**Homo sapiens TGFBR2 TGF-beta receptor type-2 [P37173]**

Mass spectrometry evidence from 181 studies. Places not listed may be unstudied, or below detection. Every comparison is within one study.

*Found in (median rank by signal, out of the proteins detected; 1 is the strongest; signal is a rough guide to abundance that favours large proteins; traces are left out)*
• Panc 10.05 cells | rank 320 of 5500 (1 study)
• HPAC cells | rank 630 of 6100 (1 study)
• EGI-1 cells | rank 870 of 5800 (1 study)
• endothelial cells | rank 900 of 4300 (1 study)
• cholangiocytes | rank 1300 of 7500 (1 study)
• urine | rank 690 of 1900 (4 studies, 330 to 770)
• amniotic fluid | rank 730 of 1800 (1 study)
• cerebrospinal fluid | rank 730 of 1600 (2 studies, 390 to 1100)
• LM2 cells | rank 1700 of 7400 (1 study)
• dermal microvascular endothelial cells | rank 1600 of 6500 (1 study)
• liver sinusoidal endothelial cells | rank 1800 of 6800 (1 study)
• naive T cells | rank 1800 of 5400 (1 study)
• BT-549 cells | rank 2100 of 7500 (1 study)
• AsPC-1 cells | rank 2000 of 6700 (1 study)
• IMR-90 cells | rank 2200 of 7500 (1 study)
• osteoblasts | rank 2100 of 7100 (1 study)
• HCCLM3 cells | rank 1900 of 5800 (1 study)
• bone marrow mesenchymal stem cells | rank 2100 of 7100 (1 study)
• dermal lymphatic endothelial cells | rank 1700 of 4600 (1 study)
• endothelial colony forming cells | rank 2400 of 8300 (1 study)
• internal thoracic artery endothelial cells | rank 1500 of 3000 (1 study)
• brain microvascular endothelial cells | rank 2000 of 5300 (3 studies, 1100 to 3300)
• LS180 cells | rank 2900 of 11000 (1 study)
• blood outgrowth endothelial cells | rank 2600 of 8300 (1 study)
• skeletal muscle myotubes | rank 1700 of 3600 (1 study)
• dermal fibroblasts | rank 2300 of 6200 (4 studies, 330 to 5100)
• synovial membrane | rank 2500 of 7000 (1 study)
• mesenchymal stem cells | rank 2400 of 6300 (1 study)
• liver endothelial cells | rank 2700 of 8400 (1 study)
• aortic endothelial cells | rank 2400 of 6100 (2 studies, 1300 to 3500)
• foreskin fibroblasts | rank 2600 of 7200 (1 study)
• lung endothelial cells | rank 2900 of 8500 (1 study)
• HepG2 cells | rank 2700 of 7400 (14 studies, middle half 1600 to 3500)
• cardiac endothelial cells | rank 2900 of 8400 (1 study)
• mesangial cells | rank 2600 of 6800 (1 study)
• MDA-MB-231 cells | rank 2600 of 6600 (10 studies, middle half 1600 to 3200)
• coronary artery endothelial cells | rank 2000 of 3900 (2 studies, 1100 to 3000)
• giant cell tumor of bone cells | rank 2800 of 7000 (1 study)
• keratinocytes | rank 2300 of 4900 (1 study)
• HT-1080 cells | rank 3200 of 8500 (2 studies, 3100 to 3200)
• patient-derived tumoroids | rank 2900 of 6600 (1 study)
• renal proximal tubular epithelial cells | rank 3100 of 7500 (1 study)
• renal proximal tubular epithelial cells (Homo sapiens with BK polyomavirus) | rank 3100 of 7500 (1 study)
• lung microvascular endothelial cells | rank 2400 of 4600 (1 study)
• kidney endothelial cells | rank 3300 of 8500 (1 study)
• iPSC-derived astrocytes | rank 3000 of 6900 (2 studies, 2800 to 3300)
• Huh7 cells | rank 3200 of 7900 (6 studies, 800 to 5100)
• conventional CD4+ T cells | rank 2000 of 3000 (1 study)
• MFM223 and MDA-MB-231 cells | rank 3100 of 6900 (1 study)
• brain endothelial cells | rank 3500 of 8500 (1 study)
• iPSC-derived endothelial cells | rank 3100 of 6700 (1 study)
• HUVEC | rank 3300 of 7500 (4 studies, 1400 to 6100)
• Huh7 cells (Homo sapiens with SARS coronavirus) | rank 3100 of 6500 (1 study)
• HFFF-TERT fibroblasts (Homo sapiens with human cytomegalovirus) | rank 2900 of 5800 (1 study)
• 1BR3-hTERT cells | rank 3400 of 7400 (1 study)
• OCI-Ly1 cells | rank 3500 of 7900 (1 study)
• placenta barrier model | rank 3300 of 7000 (1 study)
• subcutaneous adipose tissue | rank 2500 of 3900 (1 study)
• pericytes (Homo sapiens with Severe acute respiratory syndrome coronavirus 2) | rank 3200 of 6500 (1 study)
• skin fibroblasts | rank 3500 of 7300 (2 studies, 2800 to 4100)
• pericytes (Homo sapiens with Human immunodeficiency virus 1 with Severe acute respiratory syndrome coronavirus 2) | rank 3300 of 6500 (1 study)
• LS1034 cells | rank 3700 of 7900 (1 study)
• memory T cells | rank 3100 of 5500 (1 study)
• colorectal cancer organoids | rank 3300 of 6200 (1 study)
• LS174T cells | rank 3300 of 6000 (1 study)
• pericytes | rank 3400 of 6500 (1 study)
• cultured adipocytes | rank 3300 of 6000 (1 study)
• CD4+ T cells | rank 3700 of 7700 (1 study)
• TEX cells | rank 3500 of 6800 (1 study)
• MRC-5 cells | rank 3300 of 5900 (1 study)
• valve interstitial cells | rank 3800 of 7600 (1 study)
• umbilical vein endothelial cells | rank 3300 of 5600 (2 studies, 2900 to 3600)
• proximal tubular epithelial cells | rank 3500 of 6400 (1 study)
• MRC-5 cells (Homo sapiens with Simian adenovirus Y25 with Severe acute respiratory syndrome coronavirus 2) | rank 3400 of 5900 (1 study)
• A549-ACE2 cells (Homo sapiens with Severe acute respiratory syndrome coronavirus 2) | rank 3100 of 4800 (1 study)
• iPSC-derived macrophages | rank 4300 of 9100 (1 study)
• hepatic stellate cells | rank 3600 of 6400 (1 study)
• N/TERT-1 keratinocytes | rank 3800 of 6900 (1 study)
• kidney tubular epithelial cells | rank 4400 of 9200 (1 study)
• PC-3 cells | rank 4400 of 9000 (1 study)
• EA.hy926 cells | rank 4100 of 7900 (2 studies, 4000 to 4200)
• pelvis | rank 3400 of 5400 (1 study)
• A549-ACE2 cells (Homo sapiens with Severe acute respiratory syndrome-related coronavirus) | rank 3300 of 4800 (1 study)
• synovial fibroblasts | rank 3700 of 6000 (1 study)
• tumor pericytes | rank 3600 of 5600 (1 study)
• osteosarcoma cells | rank 4100 of 7100 (1 study)
• urothelial cells (Homo sapiens with BK polyomavirus) | rank 4300 of 7500 (1 study)
• VL-17A cells | rank 3900 of 6100 (1 study)
• fibroblasts | rank 4200 of 7200 (2 studies, 3500 to 5000)
• HUVEC-CS cells | rank 3900 of 5900 (1 study)
• articular chondrocytes | rank 4300 of 7200 (1 study)
• SU.86.86 cells | rank 4500 of 7900 (1 study)
• A549 cells | rank 4500 of 7500 (7 studies, 2800 to 5500)
• A549-ACE2 cells | rank 3900 of 5700 (1 study)
• cultured breast cell line | rank 4300 of 6900 (1 study)
• bone marrow mesenchymal stromal cells | rank 4000 of 5800 (1 study)
• lentoid bodies | rank 4900 of 8700 (1 study)
• urothelial cells | rank 4600 of 7500 (1 study)
• PSN1 cells | rank 5000 of 8900 (1 study)
• cancer-associated fibroblasts | rank 4300 of 6400 (1 study)
• SK-MEL-28 cells | rank 5700 of 11000 (1 study)
• Huh7 cells (Homo sapiens with MERS coronavirus) | rank 4800 of 6900 (1 study)
• SW1463 cells | rank 5500 of 8600 (1 study)
• Huh7 cells (Homo sapiens with Severe acute respiratory syndrome coronavirus 2) | rank 5200 of 7600 (1 study)
• Calu-3 cells (Homo sapiens with Severe acute respiratory syndrome coronavirus 2) | rank 5100 of 7400 (1 study)
• 1321N1 cells | rank 6300 of 11000 (1 study)
• MCF7 cells | rank 5900 of 8600 (1 study)
• HCT116 cells | rank 7200 of 11000 (1 study)

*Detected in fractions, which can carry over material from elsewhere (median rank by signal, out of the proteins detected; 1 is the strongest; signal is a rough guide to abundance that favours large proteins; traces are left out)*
• myoblasts, membranes | rank 180 of 3000 (1 study)
• pancreatic stellate cells, cell surface | rank 150 of 1800 (1 study)
• HFFF-TERT fibroblasts, cell surface | rank 200 of 1900 (2 studies)
• BEL-1 cells, cell surface | rank 300 of 2300 (1 study)
• MRC-5 cells, membranes | rank 370 of 2800 (1 study)
• KOPN-8 cells, cell surface | rank 330 of 2100 (1 study)
• MIHA cells, extracellular vesicles | rank 340 of 1800 (1 study)
• plasma cells, cell surface | rank 620 of 3500 (1 study)
• MDA-MB-231 cells, extracellular vesicles | rank 480 of 1800 (1 study)
• HF-TERT fibroblasts, cell surface (Homo sapiens with human cytomegalovirus) | rank 490 of 1700 (1 study)
• SEM cells, cell surface | rank 580 of 2400 (1 study)
• REH cells, cell surface | rank 610 of 2300 (1 study)
• HEK293T cells, extracellular vesicles | rank 680 of 2500 (1 study)
• IMR-90 cells, insoluble fraction | rank 1100 of 7300 (1 study)
• N/TERT keratinocytes, cell surface | rank 760 of 2800 (1 study)
• BEAS-2B cells, cytoplasm | rank 1100 of 3800 (1 study)
• A549 cells, late endosomes (Homo sapiens with Influenza A virus) | rank 1600 of 7200 (1 study)
• A549 cells, early endosomes (Homo sapiens with Influenza A virus) | rank 1700 of 7400 (1 study)

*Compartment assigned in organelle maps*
• cytoplasm (UniProt gives cell membrane and membrane raft) | MRC-5 cells, fibroblasts
• plasma membrane | HFFF2 cells

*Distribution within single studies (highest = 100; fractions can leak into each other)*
• pancreas cancer cell lines 100, thyroid cancer cells 74, stomach cancer cell lines 51, central nervous system cancer cell lines 44, down to prostate cancer cell lines 13
• BT-549 cells 100, HCC1954 cells 31, HCC1937 cells 24, HCC1187 cells 22, down to LCC2 cells 11
• HCC1143 cells 100, HCC38 cells 83, SUM149PT cells 75, MDA-MB-157 cells 62, down to T47D cells 23
• BT-549 cells 100, MDA-MB-231 cells 62, HCC1937 cells 35, MDA-MB-468 cells 32, down to HCC1599 cells 26
• liver sinusoidal endothelial cells 100, hepatic stellate cells 25
• foreskin fibroblasts 100, induced pluripotent stem cells 21, embryoid bodies 19
• BEL-1 cells cell surface 100, KOPN-8 cells cell surface 90, SEM cells cell surface 51, TOM-1 cells cell surface 46, down to BV-173 cells cell surface 4
• COG-LL-402h cells 100, NALM-6 cells 93, Kasumi-9 cells 89, KOPN-8 cells 89, down to MOLT-14 cells 18
• HUVEC 100, iPSC-derived endothelial cells 31
• fractions of trophectoderm stem cells: extracellular vesicles 100, nanovesicles 12
• Huh7 cells 100, Hep3B cells 66, PLC/PRF/5 cells 49, HepG2 cells 44, down to SNU-387 cells 16
• Panc 10.05 cells 100, HPAC cells 53, PANC-1 cells 37, AsPC-1 cells 13, down to SW1990 cells 1
• HepG2 cells 100, A549 cells 4, GAMG cells 2, U2OS cells 1, down to Jurkat cells 1
• Huh7 cells 100, Hep3B cells 65, PLC/PRF/5 cells 49, HepG2 cells 44, down to SNU-387 cells 16
• fractions of MDA-MB-231 cells: small extracellular vesicles 100, blebbisomes 73, motile vesicles 40, large extracellular vesicles 22

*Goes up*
• human A431 epidermoid carcinoma cells; gefitinib (48 h) vs untreated, both with control siRNA: 1.4× (n=3)
• human Calu-3 lung adenocarcinoma cells; alpha variant SARS-CoV-2 (7 days) vs not infected: 1.5× (n=3)
• human clear cell renal cell carcinoma (ccRCC) cell line cells; STBD1 siRNA knockdown vs control siRNA: 1.5× (n=3)
• primary human coronary artery endothelial cells cultured for 7 days; 1% O2 vs 20% O2 for 7 days: 5× (n=5)
• cultured human cells; STM METTL3 inhibitor vs DMSO: 1.5× (n=4)
• embryoid bodies differentiated from human HS980 embryonic stem cells vs human HS980 embryonic stem cells; embryoid body differentiation vs undifferentiated stem cells: 2× (n=3)
• CD34-positive hematopoietic stem cells from mobilized peripheral blood of healthy donors, expanded in vitro; 14 days on 2D polystyrene vs day 0: 2.8× (n=4)
• 3D spheroids of human HepG2/C3A hepatocyte cells grown in rotary bioreactors for 21 days; oleic and palmitic acid (7 days) vs no fatty acids: 1.9× (n=3)
• human HFFF-TERT fibroblasts; MG132 (from 2 h after infection) vs no MG132, in vaccinia virus infection at 12 h: 1.9× (n=3)
• human HT-1080 fibrosarcoma cells; miR-940 overexpression vs control pre-miR transfection: 2× (n=4)
• human Huh7 hepatoma cells; SARS-CoV infection (24 h) vs mock: 1.4× (n=3)
• human Huh7 hepatoma cells; 1 mM FAC vs untreated: 1.7× (n=4)
• human Huh7 hepatoma cells; 10 mM FAC vs untreated: 2.5× (n=4)
• human Huh7 hepatoma cells; 1 mM FAC with copper vs untreated: 1.9× (n=4)
• human Huh7 hepatoma cells; 10 mM FAC with copper vs untreated: 2.6× (n=4)
• proliferative early-passage human IMR90 lung fibroblasts; serum starvation (0.01% FBS, 1 day) vs complete medium: 1.8× (n=3)
• human iPSC-derived endothelial cells vs human induced pluripotent stem cells; iPSC-derived endothelial cells (day 21) vs undifferentiated iPSCs: quantified only in iEC (n=3)
• human K029A melanoma cells; chronic BRAF-inhibitor resistant vs parental, both DMSO-treated: 3.8× (n=3)
• human LX2 hepatic stellate cells; A-83-01 vs no inhibitor, both with TGFb: 1.7× (n=3)
• human LX2 hepatic stellate cells; 25% cell-free amniotic fluid vs none, both with TGFb: 1.6× (n=3)
• human MDA-MB-231 breast cancer cells; PLXNB2 siRNA knockdown vs control siRNA, both as clusters: 2.4× (n=3)
• human MDA-MB-231 breast cancer cells; palbociclib (7 days) vs DMSO, in serum-containing medium: 3.2× (n=2)
• human MDA-MB-231 breast cancer cells; palbociclib (7 days) vs DMSO, serum-free medium for the last 24 h: 1.5× (n=3)
• human MDA-MB-231 triple-negative breast cancer cells; radioresistant vs parental (radiosensitive): 1.8× (n=3)
• human OCI-Ly8 diffuse large B cell lymphoma cells; DOT1L inhibitor plus EZH2 inhibitor vs DMSO: 2.1× (n=4)
• human OV231 ovarian cancer cells; wheldone (1 µM, 24 h) vs DMSO: 1.6× (n=3)
• human induced pluripotent stem cell-derived retinal pigment epithelium monolayers; 48 h after enzymatic dissociation vs undissociated monolayer: 1.5× (n=3)
• small extracellular vesicles from human triple-negative breast cancer cells; chloroquine vs untreated: 2.2× (n=3)
• human umbilical vein endothelial cells (HUVEC) cultured under flow or static conditions; laminar shear stress vs static: 1.7× (n=4)
• human umbilical vein endothelial cells (HUVEC) cultured under flow or static conditions; oscillatory shear stress vs static: 2× (n=4)
• urine of adult people; CKD stage 5 vs healthy controls: 2.5× (n=6)
• urine of adult people; CKD stage 5 vs CKD stage 1: 2.6× (n=9)
• human VL-17A cells (HepG2 derivative overexpressing alcohol dehydrogenase and CYP2E1); 100 mM ethanol for 48 h vs untreated: 2.3× (n=5)

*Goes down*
• human A549 cells; influenza A virus infection (18 h) vs mock: 2.8× (n=3)
• human A549-ACE2 cells; tubercidin vs DMSO, SARS-CoV infected: 1.8× (n=4)
• human A549-ACE2 cells; tubercidin vs DMSO, SARS-CoV-2 infected: 2.1× (n=4)
• human ASC/TERT1 adipose-derived mesenchymal stem cells carrying a control shRNA vector; osteogenic induction for 14 days vs growth medium (day 0), control shRNA cells: 2.6× (n=3)
• primary human brain astrocytes cultured from healthy cortical tissue; SARS-CoV-2 infection vs mock: 1.4× (n=3)
• primary B cells isolated from human peripheral blood and cultured; EBV infection (2 days) vs uninfected: 1.9× (n=3)
• primary B cells isolated from human peripheral blood and cultured; EBV infection (4 days) vs uninfected: 3× (n=3)
• primary B cells isolated from human peripheral blood and cultured; EBV infection (7 days) vs uninfected: 4.7× (n=3)
• primary B cells isolated from human peripheral blood and cultured; EBV infection (14 days) vs uninfected: 8.2× (n=3)
• primary B cells isolated from human peripheral blood and cultured; EBV infection (28 days) vs uninfected: 9.6× (n=3)
• cytoplasmic fraction of human BEAS-2B bronchial epithelial cells; urban particulate matter (125 µg/mL, 24 h) vs unexposed: 7.5× (n=3)
• brain microvessels isolated from post-mortem human cortex; development group (neonates and infants) vs children and adults: 2.5× (n=10)
• human gingival fibroblasts cultured in vitro; HSV-1 infection 36 h vs 0 h: 1.7× (n=3)
• human gingival fibroblasts cultured in vitro; HSV-1 infection 48 h vs 0 h: 1.8× (n=3)
• human gingival fibroblasts cultured in vitro; HSV-1 infection 72 h vs 0 h: 1.6× (n=3)
• human HepG2 hepatoma cells; acetaminophen plus interleukin-6 vs interleukin-6 alone: 2.3× (n=3)
• human HepG2 hepatoma cells; diclofenac plus interleukin-6 vs interleukin-6 alone: 1.5× (n=3)
• human HepG2 hepatoma cells; acetaminophen vs DMSO vehicle: 2× (n=3)
• human HFFF-TERT fibroblasts, cell-surface glycoprotein enrichment; vaccinia virus infection (18 h) vs mock: 2.5× (n=2)
• human HT-1080 fibrosarcoma cells; elesclomol with CuCl2 vs vehicle (DMSO): 1.3× (n=3)
• human HT-1080 cells; NCGC-6782 (1 µM, 24 h) vs DMSO: 2.1× (n=4)
• human Huh7 hepatoma cells; MERS-CoV infection (24 h) vs mock: 1.5× (n=3)
• proliferative early-passage human IMR90 lung fibroblasts; DMAG-17 (3 days) vs untreated: 2.8× (n=3)
• human induced pluripotent stem cells 201B7 vs human dermal fibroblasts HDF1388 in culture; iPSC 201B7 vs parental dermal fibroblasts: quantified only in Fibroblasts (n=3)
• decellularized extracellular matrix deposited by iPSC-derived cardiac fibroblasts; pro-fibrotic conditions (no bFGF, higher seeding density) vs control (bFGF): 3.4× (n=3)
• human iPSC-derived macrophages (KOLF2 line) differentiated in culture; LPS (6 h) vs unstimulated: 2.2× (n=3)
• human K029A melanoma cells; pitavastatin plus GGPP vs pitavastatin alone, in BRAF-inhibitor resistant cells: 1.3× (n=3)
• immortalized human KM155C25 skeletal muscle satellite cells; differentiation day 1 (24 h) vs proliferating myoblasts (day -1): 1.8× (n=3)
• immortalized human KM155C25 skeletal muscle satellite cells; differentiation day 2 (48 h) vs proliferating myoblasts (day -1): 1.9× (n=3)
• immortalized human KM155C25 skeletal muscle satellite cells; differentiation day 3 (72 h) vs proliferating myoblasts (day -1): 1.7× (n=3)
• immortalized human KM155C25 skeletal muscle satellite cells; differentiation day 4 (96 h) vs proliferating myoblasts (day -1): 1.6× (n=3)
• early-stage non-small cell lung cancer tumours; squamous cell carcinoma vs adenocarcinoma: 1.4× (n=32)
• early-stage non-small cell lung cancer tumours; large cell neuroendocrine carcinoma vs adenocarcinoma: 1.4× (n=10)
• human MDA-MB-231 triple-negative breast cancer cells; TR-57 (150 nM, 48 h) vs DMSO vehicle: 2.9× (n=11)
• human NCI-H1944 lung adenocarcinoma cells; IFN-γ (24 h) vs no IFN-γ, both with PTP4A1 siRNA: 1.4× (n=3)
• human PaTu-8902 pancreatic cancer cells; 5 uM brequinar (24 h) vs DMSO: 1.4× (n=3)
• human PaTu-8902 pancreatic cancer cells; 5 uM brequinar (7 days) vs DMSO: 1.7× (n=3)
• human PaTu-8988T pancreatic cancer cells; 5 uM brequinar (24 h) vs DMSO: 2.2× (n=3)
• human induced pluripotent stem cell-derived retinal pigment epithelium monolayers; 12 h after enzymatic dissociation vs undissociated monolayer: 3.5× (n=3)
• in vitro differentiated human SGBS adipocytes; 10 µM TBBPA vs DMSO (4 days): 1.5× (n=4)
• in vitro differentiated human SGBS adipocytes; rosiglitazone vs DMSO (8 days): 2× (n=3)
• in vitro differentiated human SGBS adipocytes; 10 µM TBBPA vs DMSO (8 days): 1.9× (n=4)
• in vitro differentiated human SGBS adipocytes; 10 µM TBBPS vs DMSO (8 days): 1.6× (n=4)
• human SW1222 colorectal cancer cells; hypoxia vs normoxia, both at pH 6.4: 2.3× (n=3)
• human SW1222 colorectal cancer cells; acidic pH 6.4 vs pH 7.4, both in hypoxia: 2.8× (n=3)

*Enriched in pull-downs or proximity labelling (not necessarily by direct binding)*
• anti-HA pull-downs from human A549 cells expressing HA-tagged viral proteins; HA-SARS-CoV-2 ORF3 pull-down vs control pull-down: 7.2× (n=4)
• anti-EED pull-downs from human fibroblasts vs anti-IgG pull-downs from human fibroblasts; EED pull-down vs IgG control, cycling cells: 2.2× (n=3)
• anti-FLAG pull-downs from human Huh7 cells expressing FLAG-tagged dengue virus envelope protein; wild-type envelope pull-down vs control pull-down: quantified only in Huh7 WT E (n=3)
• anti-FLAG pull-downs from human Huh7 cells expressing FLAG-tagged dengue virus envelope protein; E273T envelope pull-down vs control pull-down: quantified only in Huh7 E273T (n=3)
• anti-FLAG pull-downs from human MDA-MB-231 cells; Flag-UBL3 pull-down vs Flag empty vector: 7.2× (n=3)
• anti-FLAG pull-downs from human MDA-MB-231 cells; Flag-UBL3 pull-down vs Flag-UBL3 C113/114A mutant pull-down: quantified only in Flag-UBL3 (n=3)

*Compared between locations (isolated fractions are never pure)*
• Homo sapiens; blood outgrowth endothelial cells vs umbilical vein endothelial cells, both untreated: 1.9× higher (n=3)
• Homo sapiens cardiac progenitor cells extracellular vesicles; P1 subpopulation vs unfractionated bulk sEVs: 5.2× higher (n=4)
• Homo sapiens CD4+ T cells; nucleus vs cytosol, resting cells: 3.3× lower (n=3)
• Homo sapiens CD4+ T cells; membrane/organelle fraction vs cytosol, resting cells: 1.7× lower (n=3)
• Homo sapiens; cultured fibroblasts vs cultured keratinocytes: 4.8× lower (n=5)
• Homo sapiens; fibroblasts vs iPSCs: 4.9× higher (n=3)
• Homo sapiens; immortalized HCMEC/D3 cells vs primary HBMVEC: 1.5× lower (n=3)
• Homo sapiens; hepatic stellate cells vs hepatocytes: quantified only in Stellate cells (n=3)
• Homo sapiens; HepG2 cells vs PH5CH hepatocytes: 1.6× higher (n=3)
• Homo sapiens; HUVECs vs iPSCs: quantified only in HUVEC (n=3)
• extracellular vesicles from conditioned medium of human Jurkat cells; 100,000 g pellet vs 10,000 g pellet: 2.1× higher (n=3)
• extracellular vesicles from human MDA-MB-231 breast cancer cells; MoVes vs small EVs: 2.4× lower (n=3)
• Homo sapiens cell surface; RS4;11 B-ALL cells vs EBV B lymphoblastoid cells: quantified only in RS4;11 (n=3)

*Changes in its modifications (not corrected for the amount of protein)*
• S409 phosphorylation (P37173): human RPE-1 retinal pigment epithelial cells; DYRK1A(WT)-SFB overexpression vs parental: 2.3× higher (n=4)
• S409 phosphorylation (P37173): human RPE-1 retinal pigment epithelial cells; kinase-dead DYRK1A(K188R)-SFB vs wild-type DYRK1A-SFB overexpression: 2× lower (n=4)
• S432 phosphorylation (P37173): human cardiac myocytes (HCM) in culture; 10% serum (10 min) vs untreated: 2.2× lower (n=4)
• S548 phosphorylation (P37173): human SW-480 colorectal adenocarcinoma cells; LB-100 (4 µM, 12 h) vs untreated: 1.9× lower (n=4)
• S548 and/or S551 phosphorylation (P37173): human OVCAR5 ovarian cancer cells; cisplatin for 24 h vs untreated, V5 control cells: quantified only in V5 cisplatin 24h (n=4)
• S548 and/or S551 phosphorylation (P37173): human OVCAR5 ovarian cancer cells; cisplatin for 24 h vs untreated, V5-CT45 cells: 2.1× higher (n=4)
• S553 phosphorylation (P37173): differentiated human SGBS adipocytes at day 12; 2 µM rosiglitazone vs solvent control: 3.4× lower (n=4)
• S553 phosphorylation (P37173): differentiated human SGBS adipocytes at day 12 vs human SGBS preadipocytes; differentiated adipocytes (solvent) vs preadipocytes: 3.6× higher (n=4)